Title: Mitochondrial ribosomal protein S18A (MRPS18A), Sus scrofa

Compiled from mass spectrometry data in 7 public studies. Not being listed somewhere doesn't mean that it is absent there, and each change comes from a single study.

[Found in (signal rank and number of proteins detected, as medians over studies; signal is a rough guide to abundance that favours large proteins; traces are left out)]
* liver	#1900 of 5600 (1 study)
* ileum	#1500 of 3300 (1 study)
* right ventricle	#2000 of 5000 (1 study)
* cecum	#1700 of 3500 (1 study)
* left ventricle	#2300 of 5000 (1 study)
* right atrium	#2600 of 5200 (1 study)
* left atrium	#2600 of 5200 (1 study)
* pancreatic ductal organoids	#3700 of 8300 (1 study)
* anterior pituitary cells	#3400 of 6400 (1 study)
* pancreas	#3700 of 6900 (1 study)
* longissimus dorsi muscle	#3400 of 5100 (1 study)